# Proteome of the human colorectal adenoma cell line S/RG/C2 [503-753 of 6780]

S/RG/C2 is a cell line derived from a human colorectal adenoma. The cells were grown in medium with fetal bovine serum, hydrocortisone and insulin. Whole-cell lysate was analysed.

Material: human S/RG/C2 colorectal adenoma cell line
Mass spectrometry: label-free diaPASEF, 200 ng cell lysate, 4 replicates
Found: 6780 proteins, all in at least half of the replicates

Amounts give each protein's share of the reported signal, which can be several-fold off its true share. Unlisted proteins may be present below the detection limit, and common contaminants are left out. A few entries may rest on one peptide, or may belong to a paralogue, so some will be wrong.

TIMM8B: 0.043%; PDAP1: 0.043%; SLIRP: 0.043%; SQSTM1: 0.043%; EEF2: 0.043%; CTSD: 0.043%; CPD: 0.043%; SIAE: 0.043%; TEX264: 0.043%; CAT: 0.043%; COL17A1: 0.043%; CHP1: 0.043%; GLG1: 0.043%.
RPS4X: 0.043%; M6PR: 0.042%; CMC2: 0.042%; LIMA1: 0.042%; DR1: 0.042%; CMC4: 0.042%; CCT3: 0.042%; CCDC12: 0.042%; TUBB2A: 0.042%; DDAH1: 0.042%; RAB14: 0.042%; ACAT1: 0.041%; BCL7A: 0.041%.
RPS16: 0.041%; CA9: 0.041%; APMAP: 0.041%; DSG2: 0.041%; RPN1: 0.041%; ARF3/ARF1: 0.041%; TSPAN6: 0.041%; SOX9: 0.04%; SF3A1: 0.04%; MCEE: 0.04%; PVR: 0.04%; DCTN2: 0.04%; TIMM10: 0.04%.
DAZAP1: 0.04%; PLS1: 0.04%; MRPS6: 0.04%; AHCY: 0.04%; TRMT112: 0.04%; HADHA: 0.04%; HNRNPU: 0.04%; STMN2: 0.039%; PFDN2: 0.039%; NAAA: 0.039%; IVD: 0.039%; CD47: 0.039%; FKBP2: 0.039%.
NDUFB4: 0.039%; MDH1: 0.039%; SNRPD2: 0.039%; MICOS10: 0.039%; MRPL54: 0.039%; NSFL1C: 0.039%; ZYX: 0.039%; CARHSP1: 0.039%; SF1: 0.039%; HCFC1: 0.038%; TFG: 0.038%; RTRAF: 0.038%; MIA3: 0.038%.
RPL36: 0.038%; NDUFB8: 0.038%; NME1: 0.038%; CKB: 0.038%; GSTP1: 0.037%; PEX14: 0.037%; ANXA4: 0.037%; PCBP2: 0.037%; GNAI3: 0.037%; DLST: 0.037%; WDR1: 0.037%; RPL35A: 0.037%; RACK1: 0.037%.
RPS5: 0.037%; GNS: 0.037%; DSTN: 0.037%; CAP1: 0.037%; YWHAG: 0.037%; RPL5: 0.037%; PSAT1: 0.037%; GSTK1: 0.037%; PML: 0.037%; UBE2L3: 0.037%; RPL31: 0.036%; PTGES3: 0.036%; CDK2AP1: 0.036%.
RPS3A: 0.036%; HLA-C: 0.036%; RAB35: 0.036%; NDUFC1: 0.036%; ENSA: 0.036%; AGR3: 0.036%; GOT1: 0.036%; MANF: 0.036%; LYPLA1: 0.036%; TRAP1: 0.036%; TOMM22: 0.036%; MAP4: 0.036%; CNN2: 0.036%.
CALML4: 0.036%; GFPT1: 0.036%; NDUFV3: 0.035%; PLEC: 0.035%; PSME2: 0.035%; TNKS1BP1: 0.035%; PPM1G: 0.035%; TM9SF3: 0.035%; OCLN: 0.035%; DDOST: 0.035%; MAOA: 0.035%; PRR15: 0.035%; ATP5PB: 0.034%.
TMEM30A: 0.034%; MRPL53: 0.034%; PSMA7: 0.034%; TMOD3: 0.034%; CRKL: 0.034%; ACAA2: 0.034%; JPT1: 0.034%; GATD3: 0.034%; ARPP19: 0.034%; NONO: 0.034%; PHB2: 0.034%; HNRNPH3: 0.034%; TCOF1: 0.034%.
DSC2: 0.034%; NDUFA5: 0.033%; EEA1: 0.033%; HDHD3: 0.033%; NDUFB3: 0.033%; TCP1: 0.033%; CD58: 0.033%; CST3: 0.033%; TXNDC5: 0.033%; ECH1: 0.033%; SPPL2A: 0.033%; AMACR: 0.033%; ARFIP1: 0.033%.
TMSB4X: 0.033%; RPRD1B: 0.033%; GOLGB1: 0.033%; VAMP3: 0.033%; CBX5: 0.033%; BCLAF1: 0.033%; LRRFIP2: 0.033%; IGBP1: 0.032%; CDV3: 0.032%; LSM4: 0.032%; CETN2: 0.032%; HMGB2: 0.032%; NUCB2: 0.032%.
SYNGR2: 0.032%; EPS15L1: 0.032%; AGA: 0.032%; GLRX5: 0.032%; ARL6IP5: 0.032%; PLIN3: 0.032%; MUC17: 0.032%; RRP15: 0.032%; PTTG1IP: 0.032%; GSS: 0.032%; TARS1: 0.031%; ENY2: 0.031%; PRSS8: 0.031%.
S100A16: 0.031%; MTPN: 0.031%; RPL14: 0.031%; FUCA1: 0.031%; ACE: 0.031%; PCK2: 0.031%; DECR1: 0.031%; BCL7C: 0.031%; SYPL1: 0.031%; TXNDC17: 0.031%; NUP62: 0.031%; PCNA: 0.031%; PFDN5: 0.031%.
MAVS: 0.031%; ERO1A: 0.031%; RPL34: 0.031%; SCAMP2: 0.031%; PYGB: 0.031%; LRPAP1: 0.031%; UBXN1: 0.031%; RPL17: 0.031%; ATIC: 0.031%; MGST2: 0.031%; RPL12: 0.031%; G3BP1: 0.03%; DPY30: 0.03%.
PCNP: 0.03%; PBDC1: 0.03%; NSDHL: 0.03%; UQCRQ: 0.03%; MAN2B1: 0.03%; TOMM5: 0.03%; SRRM2: 0.03%; APOO: 0.03%; SDHAF2: 0.03%; PCMT1: 0.03%; HMGB3: 0.03%; PTBP2: 0.03%; AIMP2: 0.03%.
GRB2: 0.03%; GFER: 0.03%; TMPO: 0.03%; PCDH1: 0.03%; JUP: 0.03%; CWC15: 0.03%; GARS1: 0.03%; CDC37: 0.03%; CORO1B: 0.029%; TMEM123: 0.029%; CFDP1: 0.029%; NPC2: 0.029%; PKP2: 0.029%.
TRIR: 0.029%; RPL15: 0.029%; CBX1: 0.029%; MRPL43: 0.029%; NOL4L: 0.029%; IRF2BP2: 0.029%; DUT: 0.029%; DDA1: 0.029%; RPL8: 0.029%; MRPS16: 0.029%; MRPL42: 0.029%; TACC2: 0.029%; CTSZ: 0.029%.
NDUFB10: 0.029%; PSMD4: 0.029%; B3GNT3: 0.029%; TFF1: 0.029%; BOLA2: 0.029%; NDUFB11: 0.029%; FAM162A: 0.029%; NFYB: 0.029%; HNRNPF: 0.029%; SNRPC: 0.029%; HCCS: 0.029%; RPS26: 0.029%; BCL2L15: 0.029%.
TPM2: 0.028%; RAB6A: 0.028%; RAB8A: 0.028%; MPZL1: 0.028%.